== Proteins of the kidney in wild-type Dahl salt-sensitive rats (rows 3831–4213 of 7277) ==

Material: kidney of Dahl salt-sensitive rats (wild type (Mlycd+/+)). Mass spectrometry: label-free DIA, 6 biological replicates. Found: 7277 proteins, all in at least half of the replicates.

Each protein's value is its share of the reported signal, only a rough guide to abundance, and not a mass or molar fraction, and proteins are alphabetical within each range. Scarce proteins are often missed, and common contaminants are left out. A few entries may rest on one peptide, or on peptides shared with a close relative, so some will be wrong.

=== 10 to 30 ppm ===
A0A0G2JY11; A0A0G2K410; A0A0G2KAD4; A0A8I5YC45; A0A8I5ZR58; A0A8I5ZZN6; A0A8I6ACY0; A0A8I6AJB8; A0A8I6B2M4; Mth938 domain-containing protein (Aamdc); ATP binding cassette subfamily A member 8 (Abca8); ATP-binding cassette sub-family C member 2 (Abcc2); ATP binding cassette subfamily D member 4 (Abcd4); Angiotensin-converting enzyme 2 (Ace2); Acyl-coenzyme A thioesterase 11 (Acot11); Acyl-CoA thioesterase 13 (Acot13); Acyl-CoA thioesterase 4 (Acot4); Actin-like protein 6B (Actl6b); 2-aminoethanethiol dioxygenase (Ado); ArfGAP with GTPase domain, ankyrin repeat and PH domain 1 (Agap1); Argonaute RISC component 1 (Ago1); Alpha-2-HS-glycoprotein (Ahsg); A-kinase anchoring protein 17A (Akap17a); A-kinase anchoring protein 9 (Akap9); Aldo-keto reductase family 1 member C18 (Akr1c18); DNA oxidative demethylase ALKBH2 (Alkbh2).
Alsin (Als2); AMP deaminase 3 (Ampd3); Amphiphysin (Amph); Anaphase promoting complex subunit 1 (Anapc1); Angiopoietin-related protein 3 (Angptl3); Ankyrin repeat domain-containing protein 46 (Ankrd46); Ankyrin repeat and sterile alpha motif domain containing 1A (Anks1a); Acidic leucine-rich nuclear phosphoprotein 32 family member E (Anp32e); Amine oxidase [copper-containing] 3 (Aoc3); Aldehyde oxidase 1 (Aox1); Adaptor related protein complex 3 subunit sigma 1 (Ap3s1); Serum amyloid P-component (Apcs); Carbonic anhydrase 14 (Aph1a); Methylthioribulose-1-phosphate dehydratase (Apip); ADP-ribosylation factor GTPase-activating protein 3 (Arfgap3); Rho GTPase-activating protein 26 (Arhgap26); Rho guanine nucleotide exchange factor 11 (Arhgef11); Rho guanine nucleotide exchange factor 5 (Arhgef5); AT-rich interaction domain 1A (Arid1a); LisH domain-containing protein ARMC9 (Armc9); Neutral ceramidase (Asah2); Atlastin GTPase 2 (Atl2); Polyamine-transporting ATPase 13A3 (Atp13a3); Ataxin 2 (Atxn2); Zinc-alpha-2-glycoprotein (Azgp1); B1WC70.
B2RZB5; Beta-1,4-N-acetyl-galactosaminyl transferase 2 (B4galnt2); B5DEP2; B5DEY5; B5DF86; Bile acid-CoA:amino acid N-acyltransferase (Baat); BRISC and BRCA1-A complex member 2 (Babam2); BAG family molecular chaperone regulator 1 (Bag1); BAG family molecular chaperone regulator 2 (Bag2); Bcl2-like 13 (Bcl2l13); BAF chromatin remodeling complex subunit BCL7C (Bcl7c); Beclin-1 (Becn1); BET1-like protein (Bet1l); Biogenesis of lysosome-related organelles complex 1 subunit 5 (Bloc1s5); Bromodomain containing 4 (Brd4); Similar to human chromosome 5 open reading frame 15 (C10h5orf15); Complement component C8 beta chain (C8b); Calcium/calmodulin-dependent protein kinase type II subunit gamma (Camk2g); Histone-arginine methyltransferase CARM1 (Carm1); Cytosolic arginine sensor for mTORC1 subunit 1 (Castor1); Cbx5 protein (Cbx5); Coiled-coil and C2 domain-containing protein 1A (Cc2d1a); Coiled-coil domain containing 18 (Ccdc18); CD81 antigen (Cd81); cyclin-dependent kinase (Cdk6); tRNA-t(6)A37 methylthiotransferase (Cdkal1).
Cyclin-dependent kinase 4 inhibitor C (Cdkn2c); Protein CDV3 homolog (Cdv3); Centromere protein V (Cenpv); Ceramide transfer protein (Cert1); Chitinase domain-containing protein 1 (Chid1); Charged multivesicular body protein 7 (Chmp7); C-type lectin domain containing 16A (Clec16a); Clarin-3 (Clrn3); COMM domain-containing protein 5 (Commd5); COMM domain containing 7 (Commd7); NADPH-dependent 3-demethoxyubiquinone 3-hydroxylase, mitochondrial (Coq7); Cleavage stimulation factor subunit 2, tau variant (Cstf2t); CTP synthase 2 (Ctps2); CTTNBP2 N-terminal like (Cttnbp2nl); Cytochrome b-245 chaperone 1 (Cybc1); Cytochrome P450 (Cyp2s1); D3ZPE5; D3ZTR1; D4A3X1; D4A5F1; D4A9Q5; Disheveled-associated activator of morphogenesis 1 (Daam1); DCN1-like protein (Dcun1d1); Sphingolipid delta(4)-desaturase DES1 (Degs1); DEP domain containing MTOR-interacting protein (Deptor); Diacylglycerol kinase theta (Dgkq).
Pre-mRNA-splicing factor ATP-dependent RNA helicase DHX16 (Dhx16); DnaJ homolog subfamily C member 7 (Dnajc7); Dedicator of cytokinesis 2 (Dock2); Dedicator of cytokinesis 5 (Dock5); Double PHD fingers 2 (Dpf2); E3 ubiquitin-protein ligase (Dtx3l); dTMP kinase (Dtymk); Receptor-binding cancer antigen expressed on SiSo cells (Ebag9); Elongin-B (Elobl7); Emerin (Emd); Ig-like domain-containing protein (ENSRNOG00000066380); Band 4.1-like protein 5 (Epb41l5); Ephrin type-A receptor 2 (Epha2); Epsin-3 (Epn3); Ergosterol biosynthesis 28 homolog (Erg28); Ecotropic viral integration site 5 (Evi5); Exosome complex component 10 (Exosc10); F7FNG5; Gastrotropin (Fabp6); Constitutive coactivator of peroxisome proliferator-activated receptor gamma (Fam120b); Phenylalanine--tRNA ligase, mitochondrial (Fars2); F-box only protein 7 (Fbxo7); Low affinity immunoglobulin gamma Fc region receptor III-A (Fcgr3a); IgG receptor FcRn large subunit p51 (Fcgrt); FERM domain containing kindlin 3 (Fermt3); FERRY endosomal RAB5 effector complex subunit 3 (Ferry3).
Formin-like 2 (Fmnl2); Formin-like 3 (Fmnl3); Focadhesin (Focad); Protein FRG1 (Frg1-ps1); FERM domain containing 4A (Frmd4a); FRY like transcription coactivator (Fryl); Plasma alpha-L-fucosidase (Fuca2); Alpha-(1,6)-fucosyltransferase (Fut8); GRB10 interacting GYF protein 2 (Gigyf2); ARF GTPase-activating protein GIT1 (Git1); Glycolipid transfer protein (GLTP); Golgin A3 (Golga3); Growth hormone-regulated TBC protein 1 (Grtp1); General transcription factor IIF subunit 1 (Gtf2f1); Histone deacetylase 3 (Hdac3); E3 ubiquitin-protein ligase HECTD3 (Hectd3); Histamine N-methyltransferase (Hnmt); Homer protein homolog 1 (Homer1); Homeodomain-only protein (Hopx); 17S U2 SnRNP complex component HTATSF1 (Htatsf1); Intraflagellar transport protein 80 homolog (Ift80); NF-kappa-B essential modulator (Ikbkg); Inositol polyphosphate-5-phosphatase K (Inpp5k); IQ motif and SEC7 domain-containing protein 1 (Iqsec1); Immunity-related GTPase Q (Irgq); E3 ubiquitin-protein ligase (Itch).
Alpha-ketoglutarate dehydrogenase subunit 4 (Kgd4); Kinesin-like protein (Kif12); Kinesin-like protein KIF1B (Kif1b); Kinesin-like protein (Kif3a); KIF-binding protein (Kifbp); Klotho (Kl); Kelch-like family member 13 (Klhl13); Kelch-like protein 22 (Klhl22); Kinase suppressor of ras 1 (Ksr1); DNA ligase 1 (Lig1); Lethal(2) giant larvae protein homolog 1 (Llgl1); LRAT domain containing 2 (Lratd2); Leucine-rich repeat-containing protein 57 (Lrrc57); Leucine-rich repeat flightless-interacting protein 2 (Lrrfip2); Lipolysis-stimulated lipoprotein receptor (Lsr); E3 ubiquitin-protein ligase listerin (Ltn1); LYR motif-containing protein 9 (Lyrm9); Mitotic arrest deficient 1 like 1 (Mad1l1); alpha-1,2-Mannosidase (Man1a1); mitogen-activated protein kinase kinase kinase (Map3k2); Microtubule-associated protein RP/EB family member 2 (Mapre2); Myoglobin (Mb); Induced myeloid leukemia cell differentiation protein Mcl-1 homolog (Mcl1); DNA replication licensing factor MCM3 (Mcm3); Methyltransferase 9, His-X-His N1(pi)-histidine (Mettl9); Alpha-1,6-mannosyl-glycoprotein 2-beta-N-acetylglucosaminyltransferase (Mgat2).
Beta-1,4-mannosyl-glycoprotein 4-beta-N-acetylglucosaminyltransferase (Mgat3); Microsomal glutathione S-transferase 3 (Mgst3); Mitochondrial dynamics protein MID51 (Mief1); Mitoguardin 2 (Miga2); Meiosis regulator for oocyte development (Mios); Myeloid leukemia factor 2 (Mlf2); C-type mannose receptor 2 (Mrc2); Small ribosomal subunit protein mS33 (Mrps33); MTSS I-BAR domain containing 1 (Mtss1); Mevalonate kinase (Mvk); Interferon-induced GTP-binding protein Mx1 (Mx1); E3 ubiquitin-protein ligase MYCBP2 (Mycbp2); Myosin light chain 10 (Myl10); Myosin XVB (Myo15b); N-alpha-acetyltransferase 40 (Naa40); NEDD8-activating enzyme E1 regulatory subunit (Nae1); Nuclear autoantigenic sperm protein (Nasp); NBAS subunit of NRZ tethering complex (Nbas); Cytoplasmic protein (Nck1); Nuclear receptor coactivator 5 (Ncoa5); NADPH-dependent diflavin oxidoreductase 1 (Ndor1); Peptide-N(4)-(N-acetyl-beta-glucosaminyl)asparagine amidase (Ngly1); NF-kappa-B inhibitor-interacting Ras-like protein 2 (Nkiras2); Nicotinamide riboside kinase 1 (Nmrk1); Nephrin (Nphs1); Nucleoside-triphosphatase, cancer-related (Ntpcr).
NudC domain containing 3 (Nudcd3); NAD-capped RNA hydrolase NUDT12 (Nudt12); 8-oxo-dGDP phosphatase NUDT18 (Nudt18); Nuclear pore complex protein Nup153 (Nup153); Nucleoporin 160 (Nup160); Nuclear pore membrane glycoprotein 210 (Nup210); LOC683983 protein (Nup43); Nuclear pore complex protein Nup50 (Nup50); Nuclear RNA export factor 1 (Nxf1); Out at first protein homolog (Oaf); 2'-5'-oligoadenylate synthase 1A (Oas1a); Optineurin (Optn); Prolyl 3-hydroxylase 1 (P3h1); Prolyl 3-hydroxylase 2 (P3h2); pantothenate kinase (Pank1); Peptide deformylase (Pdf); Protein pelota homolog (Pelo); Phosphoglycerate kinase (Pgk2); Phosphorylated adapter RNA export protein (Phax); GPI-anchor transamidase component PIGS (Pigs); Phosphatidylinositol 3-kinase regulatory subunit alpha (Pik3r1); 85/88 kDa calcium-independent phospholipase A2 (Pla2g6); DNA-directed RNA polymerase subunit (Polr2i); PTPRF interacting protein alpha 1 (Ppfia1); Peptidyl-prolyl cis-trans isomerase-like 3 (Ppil3); Neurabin-1 (Ppp1r9a).
PRA1 family protein (Praf2); PRAME like, X-linked 1 (Pramex1); cAMP-dependent protein kinase type II-beta regulatory subunit (Prkar2b); Pre-mRNA-splicing factor 38B (Prpf38a); Proline-rich protein 3 (Prr3); Proteasome subunit beta type-8 (Psmb8); Proteasome activator complex subunit 4 (Psme4); Protein-tyrosine kinase 2-beta (Ptk2b); Receptor-type tyrosine-protein phosphatase C (Ptprc); protein-tyrosine-phosphatase (Ptprk); PYM homolog 1, exon junction complex associated factor (Pym1); Q0Z843; Q3B7V5; Q5XIP2; Ras-related protein Rab-12 (Rab12); Ras-related protein Rab-3A (Rab3a); Ras-related protein Rab-4B (Rab4b); Rab-like protein 3 (Rabl3); DNA repair protein RAD50 (Rad50); RAF proto-oncogene serine/threonine-protein kinase (Raf1); Ral GTPase-activating protein subunit alpha-2 (Ralgapa2); Rap guanine nucleotide exchange factor 6 (Rapgef6); Ras GTPase-activating protein 1 (Rasa1); Ras association domain-containing protein 2 (Rassf2); RanBP-type and C3HC4-type zinc finger-containing protein 1 (Rbck1); RNA-binding protein 4B (Rbm4b).
RAB11-binding protein RELCH (Relch); Rhomboid-related protein 4 (Rhbdd1); Rhophilin, Rho GTPase binding protein 1 (Rhpn1); RPTOR independent companion of MTOR, complex 2 (Rictor); Regulator of MON1-CCZ1 complex (Rmc1); Ribonuclease K6 (Rnase6); E3 ubiquitin-protein ligase RNF123 (Rnf123); E3 ubiquitin protein ligase (Rnf20); Ring finger protein 213 (Rnf213); E3 ubiquitin-protein ligase BRE1B (Rnf40); Protein XRP2 (Rp2); Ribulose-phosphate 3-epimerase (Rpe); Large ribosomal subunit protein P1 (Rplp1); RNA pseudouridine synthase D3 (Rpusd3); Probable ribosome biogenesis protein RLP24 (Rsl24d1); RUS family member 1 (Rusf1); Syndecan-2 (Sdc2); Heparin cofactor 2 (Serpind1); Histone-lysine N-methyltransferase SETD7 (Setd7); SH3 domain-binding glutamic acid-rich-like protein (Sh3bgrl2); SH3 domain-binding protein 1 (Sh3bp1); Sigma non-opioid intracellular receptor 1 (Sigmar1); Signal-induced proliferation-associated protein 1 (Sipa1); Solute carrier family 12 member 9 (Slc12a9); Solute carrier family 22, member 25 (Slc22a25); Solute carrier family 22 member 4 (Slc22a4).
Mitochondrial basic amino acids transporter (Slc25a29); Kidney mitochondrial carrier protein 1 (Slc25a30); Arachidonate--CoA ligase (Slc27a4); Proton-coupled zinc antiporter SLC30A1 (Slc30a1); Proton-coupled zinc antiporter SLC30A9, mitochondrial (Slc30a9); High affinity copper uptake protein 1 (Slc31a1); Copper transport protein (Slc31a2); Sodium-dependent phosphate transport protein 2C (Slc34a3); Solute carrier family 4 member 1 adaptor protein (Slc4a1ap); Sodium/mannose cotransporter SLC5A10 (Slc5a10); Sodium-dependent neutral amino acid transporter B(0)AT3 (Slc6a18); Sodium/hydrogen exchanger 1 (Slc9a1); Mothers against decapentaplegic homolog 1 (Smad1/Smad5); SWI/SNF related, matrix associated, actin dependent regulator of chromatin, subfamily a, member 2 (Smarca2); Sphingomyelin phosphodiesterase (Smpd1); Sphingomyelin phosphodiesterase 2 (Smpd2); Sortilin (Sort1); Spartin (Spart); Spastin (Spast); Protein spinster homolog 1 (Spns1); Secreted phosphoprotein 24 (Spp2); Sepiapterin reductase (Spr); Serine racemase (Srr); Serine and arginine rich splicing factor 4 (Srsf4); Small RNA binding exonuclease protection factor La like 1 (Ssbl1); Protein phosphatase Slingshot homolog 3 (Ssh3).
Signal transducing adapter molecule 2 (Stam2); Signal transducer and activator of transcription 5B (Stat5b); Signal transducer and activator of transcription (Stat6); STEAP2 metalloreductase (Steap2); Syntaxin-6 (Stx6); Syntaxin-7 (Stx7); Syntaxin-binding protein 1 (Stxbp1); Small VCP/p97-interacting protein (Svip); SZT2 subunit of KICSTOR complex (Szt2); Transforming, acidic coiled-coil containing protein 1 (Tacc1); Transport and golgi organization 2 homolog (Tango2); Tax1-binding protein 1 homolog (Tax1bp1); Tubulin folding cofactor C (Tbcc); Serine/threonine-protein kinase TBK1 (Tbk1); TBL1X/Y related 1 (Tbl1x); T-cell activation inhibitor, mitochondrial (Tcaim); Telomerase protein component 1 (Tep1); Dimethyladenosine transferase 2, mitochondrial (Tfb2m); Tuftelin-interacting protein 11 (Tfip11); Thrombospondin-4 (Thbs4); THO complex subunit 2 (Thoc2); THO complex subunit 5 homolog (Thoc5); Transmembrane protein 102 (Tmem102); Transmembrane protein 120A (Tmem120a); Putative divalent cation/proton antiporter TMEM165 (Tmem165); Transmembrane protein 205 (Tmem205).
TATA element modulatory factor 1 (Tmf1); TOM1-like protein 1 (Tom1l1); Mitochondrial import receptor subunit TOM40B (Tomm40l); Torsin-1A-interacting protein 2 (Tor1aip2); Trafficking protein particle complex subunit 1 (Trappc1); tRNA (guanine(10)-N(2))-methyltransferase TRMT11 (Trmt11); tRNA selenocysteine 1-associated protein 1 (Trnau1ap); Hamartin (Tsc1); TSC22 domain family, member 2 (Tsc22d2); Tetratricopeptide repeat protein 7A (Ttc7a); Tetratricopeptide repeat protein 9C (Ttc9c); Protein tweety homolog (Ttyh2); Tumor suppressor 2, mitochondrial calcium regulator (Tusc2); Ubiquitin-conjugating enzyme E2A (Ube2a); Ubiquitin-conjugating enzyme E2, J1 (Ube2j1); UBX domain protein 6 (Ubxn6); Uridine-cytidine kinase 2 (Uck2); Uracil phosphoribosyltransferase homolog (Uprt); Ubiquitin carboxyl-terminal hydrolase 19 (Usp19); Ubiquitin carboxyl-terminal hydrolase (Usp26); Ubiquitin carboxyl-terminal hydrolase 4 (Usp4); UV radiation resistance associated (Uvrag); Vesicle-associated membrane protein 3 (Vamp3); Deubiquitinating protein VCPIP1 (Vcpip1); von Hippel-Lindau disease tumor suppressor (Vhl); Vitamin K epoxide reductase complex subunit 1-like protein 1 (Vkorc1l1).
Vimentin-type intermediate filament-associated coiled-coil protein (Vmac); Vacuolar protein-sorting-associated protein 25 (Vps25); VPS37C subunit of ESCRT-I (Vps37c); von Willebrand factor (Vwf); WW domain containing adaptor with coiled-coil (Wac); WD repeat and FYVE domain containing 2 (Wdfy2); Methylosome protein WDR77 (Wdr77); Protein wntless homolog (Wls); Bifunctional 3'-5' exonuclease/ATP-dependent helicase WRN (Wrn); Xaa-Pro aminopeptidase 3 (Xpnpep3); Exportin-T (Xpot); Protein YIPF3 (Yipf3); Zinc finger CCCH domain-containing protein 18 (Zc3h18); Zinc finger RNA-binding protein (Zfr); Zinc fingers and homeoboxes protein 1 (Zhx1); NFX1-type zinc finger-containing protein 1 (Znfx1); Zinc finger protein ZPR1 (Zpr1); Zinc finger Ran-binding domain-containing protein 2 (Zranb2); Zinc finger ZZ-type and EF-hand domain containing 1 (Zzef1).